# Mus musculus Guanine nucleotide-binding protein G(I)/G(S)/G(O) subunit gamma-5 (Gng5) [Q80SZ7]

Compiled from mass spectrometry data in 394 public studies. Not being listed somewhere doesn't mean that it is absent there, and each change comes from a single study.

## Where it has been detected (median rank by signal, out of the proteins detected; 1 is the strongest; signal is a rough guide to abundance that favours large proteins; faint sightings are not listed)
- liver-recruited macrophages [rank 140 of 4600 (1 study)]
- mast cells [rank 180 of 6600 (1 study)]
- splenic red pulp macrophages [rank 230 of 6400 (1 study)]
- pancreatic cancer cells [rank 420 of 7100 (1 study)]
- pancreatic epithelial cells [rank 420 of 5400 (1 study)]
- glomerulus [rank 470 of 6300 (3 studies, 270 to 2700)]
- subcutaneous adipose tissue [rank 550 of 6200 (2 studies, 280 to 820)]
- visceral adipose tissue [rank 560 of 6300 (2 studies, 330 to 790)]
- GT1-7 cells [rank 480 of 3700 (1 study)]
- circle of Willis [rank 510 of 4000 (1 study)]
- stomach [rank 790 of 8000 (2 studies, 670 to 910)]
- gonadal white adipocytes [rank 800 of 7600 (1 study)]
- intestinal epithelial cells [rank 820 of 7300 (1 study)]
- spinal cord stem cell cultures [rank 860 of 7700 (1 study)]
- Hoxb8-derived neutrophils [rank 640 of 3900 (1 study)]
- brain endothelial cells [rank 680 of 4300 (5 studies, 290 to 1700)]
- intestine [rank 950 of 7600 (3 studies, 840 to 1800)]
- lung tumor [rank 820 of 5500 (1 study)]
- lung [rank 860 of 5700 (14 studies, middle half 410 to 1800)]
- superior mesenteric artery [rank 560 of 2400 (1 study)]
- Th17 cells [rank 900 of 6000 (1 study)]
- peritoneal macrophages [rank 960 of 6800 (1 study)]
- liver sinusoidal endothelial cells [rank 980 of 6500 (1 study)]
- lens [rank 680 of 3200 (1 study)]
- pancreas [rank 1100 of 7400 (2 studies, 770 to 1400)]
- brown adipose tissue [rank 990 of 6000 (4 studies, 950 to 2600)]
- embryonic cerebral cortex [rank 1000 of 6200 (2 studies, 680 to 1400)]
- colon [rank 1200 of 7500 (5 studies, 580 to 3100)]
- synovial fluid [rank 590 of 2000 (1 study)]
- forepaw [rank 580 of 1800 (1 study)]
- prostate [rank 780 of 3100 (2 studies, 760 to 790)]
- Neuro-2a cells [rank 1100 of 5500 (2 studies, 240 to 1900)]
- cerebellum [rank 970 of 4400 (4 studies, 130 to 1200)]
- lung neutrophils [rank 940 of 3800 (1 study)]
- right ventricle [rank 1100 of 4900 (3 studies, 910 to 1500)]
- neural stem cells [rank 990 of 4000 (3 studies, 460 to 1500)]
- epididymal white adipose tissue [rank 1100 of 4800 (5 studies, 440 to 1600)]
- bEnd.3 cells [rank 1200 of 5600 (1 study)]
- peritoneal exudate cells [rank 1100 of 4700 (1 study)]
- renal proximal tubule cells [rank 720 of 2000 (1 study)]
- subcutaneous white adipose tissue [rank 1300 of 6900 (2 studies, 440 to 2200)]
- calvarial osteoblasts [rank 1100 of 4800 (1 study)]
- ovary [rank 1400 of 6900 (2 studies, 910 to 1800)]
- olfactory bulb [rank 1200 of 5200 (2 studies, 1000 to 1400)]
- neocortex [rank 1200 of 5100 (1 study)]
- bone marrow neutrophils [rank 1000 of 3400 (1 study)]
- bone marrow inflammatory monocytes [rank 1400 of 6700 (1 study)]
- cardiac outflow tract [rank 1400 of 6200 (1 study)]
- back skin dermis [rank 750 of 1900 (1 study)]
- Hoxb8-derived macrophages [rank 1300 of 5100 (2 studies, 510 to 2000)]
- skeletal muscle [rank 1200 of 4200 (6 studies, 640 to 2700)]
- spleen [rank 1700 of 8100 (7 studies, 490 to 2300)]
- small cell lung cancer cells [rank 1400 of 5700 (1 study)]
- testis [rank 1600 of 7200 (6 studies, 710 to 6700)]
- round spermatids [rank 1600 of 7000 (1 study)]
- CD4+ T cells [rank 1500 of 6100 (7 studies, 680 to 3000)]
- blood basophils [rank 1200 of 3700 (1 study)]
- naive CD4+ T cells [rank 1100 of 3100 (1 study)]
- Pfa1 embryonic fibroblasts [rank 900 of 1900 (1 study)]
- right atrium [rank 1500 of 5500 (1 study)]
- ear dermis [rank 930 of 2000 (1 study)]
- microglia [rank 1700 of 6100 (6 studies, 540 to 3300)]
- CLU177 cells [rank 1400 of 4100 (1 study)]
- spinal cord [rank 1600 of 5400 (2 studies, 1300 to 1900)]
- heart [rank 1400 of 4400 (21 studies, middle half 670 to 1900)]
- astrocytes [rank 1800 of 6800 (2 studies, 240 to 3400)]
- RAW264.7 cells [rank 1600 of 5100 (2 studies, 1100 to 2000)]
- left ventricle [rank 1600 of 4800 (5 studies, 1100 to 2100)]
- NIH-3T3 cells [rank 1800 of 6200 (4 studies, 1400 to 2800)]
- macrophages [rank 1700 of 5500 (2 studies, 1300 to 2100)]
- hippocampal neurons [rank 2000 of 8000 (1 study)]
- BV-2 cells [rank 1700 of 5300 (2 studies, 1300 to 2100)]
- head [rank 1800 of 5800 (1 study)]
- cortical GFP-negative cells [rank 1300 of 3200 (1 study)]
- embryonic stem cells [rank 1700 of 5300 (16 studies, middle half 1300 to 2500)]
- pancreatic cancer organoids [rank 1700 of 5100 (1 study)]
- bone marrow-derived macrophages (Mus musculus with Mycobacterium avium) [rank 1100 of 2100 (1 study)]
- Paneth cells (Mus musculus with Salmonella enterica) [rank 1600 of 4600 (1 study)]
- mIMCD-3 cells [rank 1700 of 5100 (2 studies, 990 to 2400)]
- cardiomyocytes [rank 1800 of 5800 (2 studies, 1200 to 2400)]
- small intestine [rank 2000 of 6900 (1 study)]
- bone marrow-derived macrophages [rank 1700 of 5100 (5 studies, 1000 to 2800)]
- left atrium [rank 1800 of 5500 (1 study)]
- embryo [rank 1800 of 5700 (1 study)]
- fibroblasts [rank 2000 of 6400 (2 studies, 1000 to 2900)]
- pancreatic islets [rank 1700 of 5100 (2 studies, 1000 to 2400)]
- osteoclasts [rank 1500 of 3400 (1 study)]
- kidney medullary cells [rank 1700 of 4200 (1 study)]
- soleus muscle [rank 1500 of 3500 (4 studies, 800 to 1700)]
- hematopoietic progenitor cells [rank 2100 of 6600 (1 study)]
- hepatocytes [rank 2200 of 7100 (2 studies, 2100 to 2300)]
- heart left ventricle [rank 1700 of 4200 (3 studies, 930 to 2800)]
- spinal cord macrophages [rank 2400 of 8400 (1 study)]
- jejunum [rank 1900 of 5400 (3 studies, 1500 to 2200)]
- proximal colon [rank 2000 of 5900 (1 study)]
- RIL-175 cells [rank 1200 of 1900 (1 study)]
- Paneth cells [rank 1800 of 4600 (1 study)]
- B cells [rank 1600 of 3400 (1 study)]
- reprogrammed hepatocytes [rank 1700 of 3800 (1 study)]
- sublingual gland [rank 1700 of 3900 (1 study)]
- T cells [rank 2100 of 6100 (3 studies, 1900 to 2500)]
- retina [rank 1500 of 3000 (8 studies, middle half 640 to 2000)]
- colon epithelial cells [rank 2100 of 5800 (4 studies, 1500 to 3500)]
- AML12 cells [rank 2100 of 5800 (2 studies, 1200 to 3000)]
- MEF cells [rank 2000 of 5100 (1 study)]
- triceps brachii muscle [rank 1200 of 2000 (1 study)]
- submandibular gland [rank 1700 of 3900 (1 study)]
- posterior presomitic mesoderm [rank 2400 of 7400 (1 study)]
- small intestine epithelium [rank 1800 of 4200 (2 studies, 1000 to 2600)]
- bone marrow [rank 2100 of 5700 (2 studies, 1000 to 3200)]
- ileum [rank 2200 of 6100 (1 study)]
- embryonic fibroblasts [rank 1900 of 4700 (17 studies, middle half 1300 to 2600)]
- anterior presomitic mesoderm [rank 2500 of 7500 (1 study)]
- gastrocnemius muscle [rank 1900 of 4700 (2 studies, 1700 to 2100)]
- cortex [rank 2300 of 6700 (1 study)]
- CD8+ T cells [rank 2300 of 6600 (9 studies, middle half 1800 to 2800)]
- rectus femoris muscle [rank 1500 of 2700 (1 study)]
- spermatocytes [rank 2400 of 7000 (1 study)]
- Purkinje cells [rank 1500 of 2600 (1 study)]
- somites [rank 2500 of 7500 (1 study)]
- skeletal muscle fibers [rank 1300 of 1800 (1 study)]
- lymph node T cells [rank 2500 of 7000 (1 study)]
- LM3 cells [rank 2200 of 5800 (1 study)]
- motor cortex [rank 1400 of 2100 (1 study)]
- skin fibroblasts [rank 2300 of 5400 (1 study)]
- liver [rank 2400 of 5800 (32 studies, middle half 1700 to 3100)]
- back skin [rank 1900 of 3600 (1 study)]
- Y1 cells [rank 1800 of 3400 (1 study)]
- hippocampus [rank 2100 of 4500 (17 studies, middle half 1200 to 2500)]
- kidney [rank 2500 of 6700 (9 studies, middle half 1300 to 2800)]
- MutuDC cells [rank 2500 of 6400 (1 study)]
- distal colon [rank 2500 of 6000 (1 study)]
- alveolar type 2 cells [rank 2000 of 3700 (1 study)]
- pelvis [rank 2500 of 6100 (1 study)]
- MH22a cells [rank 2600 of 6300 (1 study)]
- ventral tegmental area [rank 1900 of 3200 (1 study)]
- striatum [rank 2600 of 6500 (5 studies, 980 to 4100)]
- Ba/F3 cells [rank 2500 of 5700 (1 study)]
- diaphragm [rank 2600 of 6100 (1 study)]
- B16-F10 cells [rank 2900 of 7400 (1 study)]
- femur [rank 2700 of 6200 (1 study)]
- primary myoblasts [rank 2400 of 5000 (2 studies, 2200 to 2700)]
- brain [rank 2700 of 6000 (25 studies, middle half 2000 to 3200)]
- activated splenocytes [rank 2500 of 5000 (1 study)]
- BMA3.1A7 cells [rank 2600 of 5500 (1 study)]
- peripheral nerve [rank 1900 of 2900 (1 study)]
- forearm bone [rank 2900 of 6400 (1 study)]
- cerebral cortex [rank 2700 of 5800 (6 studies, 2400 to 5400)]
- forebrain [rank 3200 of 7600 (1 study)]
- cortical cultures [rank 2400 of 4200 (1 study)]
- peritoneal mast cells [rank 2500 of 4700 (1 study)]
- thoracic aorta [rank 3300 of 7900 (1 study)]
- prefrontal cortex [rank 2900 of 6200 (3 studies, 2600 to 4200)]
- preosteoclasts [rank 2800 of 5600 (1 study)]
- hippocampal graft (Homo sapiens with Mus musculus) [rank 3400 of 7600 (1 study)]
- muscle [rank 2300 of 3500 (1 study)]
- sciatic nerve [rank 2900 of 5500 (2 studies, 1400 to 4400)]
- cortical cultures (Mus musculus with Human alphaherpesvirus 1) [rank 2500 of 4100 (1 study)]
- C2C12 myotubes [rank 2900 of 5400 (2 studies, 2100 to 3700)]
- sperm [rank 2600 of 4200 (3 studies, 590 to 3600)]
- gastruloids [rank 2900 of 5000 (1 study)]
- blood progenitor cells [rank 3700 of 8300 (1 study)]
- B16 cells [rank 3100 of 5600 (1 study)]
- intestinal organoids [rank 3000 of 5300 (2 studies, 1900 to 4100)]
- cytotoxic T cells [rank 3400 of 6700 (4 studies, 2700 to 4200)]
- NSC-34 cells [rank 3400 of 6300 (1 study)]
- blastocyst [rank 2800 of 4200 (1 study)]
- preMegE bone marrow progenitors [rank 2800 of 4200 (1 study)]
- Hepa 1-6 cells [rank 3900 of 7800 (1 study)]
- LLC cells [rank 3300 of 5500 (1 study)]
- cortical astrocytes [rank 3700 of 6500 (1 study)]
- colon (Mus musculus with Citrobacter rodentium) [rank 3200 of 4700 (1 study)]
- spermatogonia [rank 3600 of 5900 (2 studies, 3100 to 4000)]
- blood myeloid cells [rank 3600 of 6000 (1 study)]
- thalamus [rank 4500 of 8800 (1 study)]
- N9 microglia [rank 3900 of 6300 (1 study)]
- embryo head [rank 4200 of 7400 (1 study)]
- AML cells [rank 3700 of 5600 (1 study)]
- adipose tissue [rank 4200 of 6500 (1 study)]
- activated B cells [rank 4700 of 7800 (2 studies, 3800 to 5700)]
- lung fibroblasts [rank 4600 of 7100 (1 study)]
- ML-1 cells [rank 4700 of 7100 (1 study)]
- pluripotent stem cells [rank 4700 of 7000 (1 study)]
- cultured microglia [rank 4800 of 7000 (1 study)]
- Th2 cells [rank 5000 of 7200 (1 study)]
- primary neurons [rank 6200 of 9200 (1 study)]

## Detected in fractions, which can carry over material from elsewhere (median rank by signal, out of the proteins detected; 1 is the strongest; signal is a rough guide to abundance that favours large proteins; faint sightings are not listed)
- E0771 LM2 cells, plasma membrane [rank 88 of 3300 (1 study)]
- brain microvessels, microvascular fragments [rank 240 of 9100 (1 study)]
- lung, extracellular vesicles [rank 250 of 3600 (1 study)]
- brain endothelial cells, extracellular vesicles [rank 340 of 4900 (1 study)]
- GT1-7 cells, light organelle pellet [rank 300 of 3500 (1 study)]
- heart, membranes [rank 270 of 2700 (1 study)]
- adipocytes, extracellular vesicles [rank 300 of 1800 (1 study)]
- RAW264.7 cells, exosomes [rank 210 of 790 (1 study)]
- stem cells, chromatin [rank 510 of 4300 (1 study)]
- gonadal white adipocytes, culture medium [rank 690 of 6900 (1 study)]
- cytotoxic T cells, extracellular vesicles [rank 360 of 1500 (1 study)]
- GT1-7 cells, mitochondria [rank 560 of 3400 (1 study)]
- bone marrow, membranes [rank 910 of 8500 (1 study)]
- cultured cancer cell lines, extracellular vesicles [rank 410 of 1400 (1 study)]
- small intestinal epithelial cells, membranes [rank 940 of 6400 (1 study)]
- lung, nuclear extract [rank 1100 of 7400 (1 study)]
- T-cell blasts, T-cell immunological synaptosomes [rank 860 of 3300 (1 study)]
- inferior colliculus, synaptosome-enriched P2 fraction [rank 1100 of 4700 (1 study)]
- T-cell blasts, exosomes [rank 890 of 3100 (1 study)]
- embryonic stem cells, nucleus [rank 1400 of 6700 (1 study)]
- mesothelial cells, membranes [rank 1400 of 6000 (1 study)]
- MH-S cells, extracellular vesicles [rank 1300 of 4300 (1 study)]
- striatum, synaptosomes [rank 2200 of 7800 (1 study)]

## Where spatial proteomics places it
- plasma membrane [cortical neurons, E14TG2a cells]

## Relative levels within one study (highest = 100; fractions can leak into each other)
- right ventricle 100, left ventricle 94, right atrium 48, left atrium 38
- BV-2 cells 100, microglia 6, cultured microglia 5

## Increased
- activated vs naive [primary B cells from mouse lymph nodes]: quantified only in Activated control (n=3)
- 24 h starvation vs untreated [cultured Kras-driven mouse cancer cells (PMXS vector control line)]: 1.4-fold (n=3)
- wild-type C. rodentium-attached cells (6 dpi) vs uninfected [EpCAM+ colonic epithelial cells sorted from distal colon of C57BL/6 mice]: 1.6-fold (n=3)
- CRM12 C. rodentium-attached cells (6 dpi) vs uninfected [EpCAM+ colonic epithelial cells sorted from distal colon of C57BL/6 mice]: 2-fold (n=3)
- Lonp1 siRNA knockdown (48 h) vs non-targeting siRNA [immortalized mouse embryonic fibroblasts]: 1.6-fold (n=3)
- 2i + LIF medium vs serum + LIF medium [46C mouse embryonic stem cells]: 2.3-fold (n=2)
- 120 h vs 0 h [mouse embryonic stem cell-derived gastruloids]: 2-fold (n=3)
- 72 h vs 0 h [mouse embryonic stem cell-derived gastruloids]: 1.8-fold (n=3)
- 96 h vs 0 h [mouse embryonic stem cell-derived gastruloids]: 2-fold (n=3)
- Rbm20 R636Q knock-in vs wild type [NP-40 soluble fraction of left ventricles of 14-17 week old mice]: 1.3-fold (n=6)
- day 4 neutrophils vs day 0 progenitors, control cells [neutrophils differentiated from mouse Hoxb8 cells for 4 days vs mouse Hoxb8 cell-derived progenitors, before differentiation]: quantified only in d4 control (n=3)
- wild-type Citrobacter rodentium infection vs uninfected [intestinal epithelial cells isolated from the colon of mice]: 1.7-fold (n=2)
- unilateral ureteral obstruction vs sham operation [kidney of adult mice]: 4.5-fold (n=5)
- AML1-ETO-driven vs MLL-AF9-driven leukemia [leukemia stem cell-enriched GFP+Kit+ bone marrow cells from mice transplanted with LSK cells transduced with an oncogene]: 2.6-fold (n=4)
- postnatal day 15 vs day 10 [oocytes isolated from mouse ovaries]: 5.3-fold (n=6)
- early pachytene vs zygotene spermatocytes [sorted male germ cells from mouse testis]: 2.4-fold (n=3)
- smooth muscle-specific LRP1 knockout vs wild type [superior mesenteric artery of 14-week-old mice]: 2.2-fold (n=4)
- NHWD870 (4 mg/kg, 3 weeks) vs untreated [testis of six-week-old male C57 mice]: 1.4-fold (n=3)

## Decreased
- Myc knockout vs control [splenic follicular B cells from mice, sorted and activated in culture with anti-IgM and IL-4 for 24 h]: 3.7-fold (n=3)
- CD3/CD28 activation for 24 h vs non-stimulated, empty vector [primary CD4+ T cells from mice transduced with an empty vector]: 1.5-fold (n=4)
- CD3/CD28 activation for 48 h vs non-stimulated, empty vector [primary CD4+ T cells from mice transduced with an empty vector]: 2.3-fold (n=4)
- C. rodentium-attached vs non-attached cells, CRM12 infection at 6 dpi [EpCAM+ colonic epithelial cells sorted from distal colon of C57BL/6 mice]: 1.3-fold (n=3)
- Clpp knockout vs control, both with non-targeting siRNA [immortalized mouse embryonic fibroblasts]: quantified only in control (n=3)
- Clpp knockout plus Lonp1 knockdown vs control [immortalized mouse embryonic fibroblasts]: quantified only in control (n=3)
- serum/LIF steady state vs 2iL ground state [mouse E14Tg2a embryonic stem cells]: 1.9-fold (n=3)
- epiblast-like stem cells (72 h) vs 2iL ground state [mouse E14Tg2a embryonic stem cells]: 1.5-fold (n=3)
- 2iL to serum/LIF for 1 day vs 2iL [mouse E14Tg2a embryonic stem cells]: 1.6-fold (n=3)
- 2iL to serum/LIF for 3 days vs 2iL [mouse E14Tg2a embryonic stem cells]: 2-fold (n=3)
- 2iL to serum/LIF for 7 days vs 2iL [mouse E14Tg2a embryonic stem cells]: 1.5-fold (n=3)
- medium from Atg7 knockout adipocytes vs medium from wild type adipocytes, both on high-fat diet [medium conditioned for 24 h by gonadal white adipose tissue adipocytes from high-fat-diet-fed mice]: 2.3-fold (n=4)
- type 2 diabetes (DMSO vehicle) vs healthy control [hippocampus of adult mice]: 1.5-fold (n=4)
- differentiated enterocyte-like state (Wnt inhibition with IWP-2) vs crypt-like state (Wnt stimulation with CHIR99021) [mini-gut organoids grown from mouse Lgr5+ intestinal stem cells in Matrigel]: 1.7-fold (n=3)
- differentiated (Wnt inhibition, IWP-2) vs crypt-like (Wnt stimulation, CHIR99021) [mini-gut organoids grown in Matrigel from mouse Lgr5+ intestinal stem cells]: 1.6-fold (n=3)
- 4 weeks vs 1 week of age [kidney of C57BL/6J mice]: 2.3-fold (n=10)
- bleomycin-induced fibrosis at day 28 vs healthy day 0 [lung tissue of mice]: 1.5-fold (n=4)
- Ndufs4 knockout vs non-targeting control [allograft tumors of mouse melanoma cells grown in C57BL/6 mice]: 1.5-fold (n=4)
- APP NL-G-F knock-in vs wild type, 12 months old [CD11b-positive microglia isolated from cerebrum of mice]: 1.9-fold (n=3)
- P0 vs E17 [neocortex lysate of CD-1 mice]: 2-fold (n=3)
- Pkp2 conditional knockout vs control [right ventricle of mice]: 1.3-fold (n=5)
- exercise training vs sedentary [triceps muscle of mice]: 1.8-fold (n=5)

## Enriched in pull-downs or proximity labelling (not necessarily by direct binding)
- FZD4-BioID pull-down vs GFP-BioID pull-down [streptavidin pull-downs of V5-FZD4-BioID from mouse bEnd.3 brain endothelial cells vs streptavidin pull-downs of GFP-BioID from mouse bEnd.3 brain endothelial cells]: 2.8-fold (n=2)
- anti-Gαo immunoprecipitate (GDP-treated lysate) vs control IgG immunoprecipitate [immunoprecipitates from adult mouse brain lysates]: quantified only in Gαo GDP (n=3)

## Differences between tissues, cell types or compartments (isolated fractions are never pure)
- brain capillary fraction vs whole brain lysate [Mus musculus]: 5.7-fold higher (n=4)
- isolated brain endothelial cells vs full brain tissue [Mus musculus]: 9.7-fold higher (n=4)
- GFP-positive interneurons vs GFP-negative cells, both from sham mice [Mus musculus]: 3.2-fold lower (n=6)
- BFP-positive vs reporter-negative cells [FACS-sorted cells from mouse embryonic stem cell-derived gastruloids]: 1.7-fold lower (n=3)
- kidney vs brain [Mus musculus]: 1.6-fold lower (n=2)
- kidney vs liver, ZT10 [Mus musculus nuclear extract]: 2.5-fold lower (n=3)
- left atrium vs left ventricle [heart tissue of mice]: 2.4-fold lower (n=3)
- Lgr5-high cells vs Lgr5-low cells [Mus musculus]: 1.9-fold lower (n=12)
- liver vs brain [Mus musculus]: 1.3-fold lower (n=2)
- lung vs liver [Mus musculus membranes]: 5.5-fold higher (n=3)
- lung vs liver, ZT7 [Mus musculus nuclear extract]: 9-fold higher (n=3)
- lung vs liver, ZT10 [Mus musculus nuclear extract]: 3.6-fold higher (n=3)
- nucleus vs cytosol [mouse neural stem cells]: 1.9-fold higher (n=4)
- sorted mast cells vs total peritoneal exudate cells [Mus musculus]: 3.2-fold lower (n=6)
- right atrium vs right ventricle [heart tissue of mice]: 1.9-fold lower (n=3)
- epithelial cell-enriched fraction vs whole jejunum tissue [Mus musculus]: 2.3-fold higher (n=9)
- exosomes vs parental cell lysate [Mus musculus T-cell blasts]: 30-fold higher (n=3)
- TIS vs parental cell lysate [Mus musculus T-cell blasts]: 47-fold higher (n=3)

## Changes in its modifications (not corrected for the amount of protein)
- S2 phosphorylation (Q80SZ7): ErbB2 knock-in with ERRα knockout vs wild type [hearts of 15-week-old male FVB mice]: 1.8-fold higher (n=5)